## ZNF594 Zinc finger protein 594, Homo sapiens [Q96JF6]

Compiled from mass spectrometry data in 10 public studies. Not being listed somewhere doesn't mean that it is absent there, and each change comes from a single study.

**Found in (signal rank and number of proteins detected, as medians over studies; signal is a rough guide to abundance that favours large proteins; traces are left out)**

- MAST109 cells | rank 5500 of 8700 (1 study)
- SH-SY5Y cells | rank 5800 of 8700 (1 study)
- LS180 cells | rank 6700 of 11000 (1 study)
- Mast97 cells | rank 6000 of 8700 (1 study)
- KCNR cells | rank 6100 of 8700 (1 study)

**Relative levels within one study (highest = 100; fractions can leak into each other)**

- COG-LL-319h cells 100, SEM cells 77, RCH-ACV cells 70, MHH-CALL-3 cells 63, down to 697 cells 18

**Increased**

- doxycycline-induced SPG7 E409Q vs uninduced (DMSO) — human HEK cells with inducible His-tagged SPG7 — 1.7-fold (n=5)

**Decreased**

- compound T (48 h) vs DMSO — human LNCaP cells — 1.5-fold (n=3)

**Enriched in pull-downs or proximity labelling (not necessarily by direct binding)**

- BirA*-FTO pull-down vs NLS-BirA* — streptavidin BioID pull-downs from human HEK293 T-REx Flp-In cells — quantified only in FTO bait (n=4)

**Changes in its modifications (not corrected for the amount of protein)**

- K23 acetylation (Q96JF6): HDAC3 knockout with catalytically inactive HDAC3 vs wild type — human HAP1 cells — 1.5-fold higher (n=3)
- S50 phosphorylation (Q96JF6): vvDD-IL2 vaccinia virus infection vs mock — human PANC-1 pancreatic carcinoma cells — 1.5-fold lower (n=4)
- S50 phosphorylation (Q96JF6): copanlisib plus subasumstat (24 h) vs vehicle control (24 h) — human pancreatic ductal adenocarcinoma cells — 2.3-fold lower (n=3)
- S637 phosphorylation (Q96JF6): DYRK1A(WT)-SFB overexpression vs parental — human RPE-1 retinal pigment epithelial cells — 1.3-fold higher (n=4)
- S637 phosphorylation (Q96JF6): kinase-dead DYRK1A(K188R)-SFB vs wild-type DYRK1A-SFB overexpression — human RPE-1 retinal pigment epithelial cells — 1.6-fold lower (n=4)